Triticum aestivum P08823 – RuBisCO large subunit-binding protein subunit alpha, chloroplastic

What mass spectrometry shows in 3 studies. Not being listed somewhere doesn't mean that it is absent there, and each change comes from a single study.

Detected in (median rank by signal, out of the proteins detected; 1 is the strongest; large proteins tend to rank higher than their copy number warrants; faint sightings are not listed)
  leaf | #260 of 2100 (2 studies, 69 to 440)
  starchy endosperm | #210 of 830 (1 study)
  endosperm transfer cells | #320 of 900 (1 study)
  aleurone | #350 of 810 (1 study)
  sub-aleurone | #360 of 710 (1 study)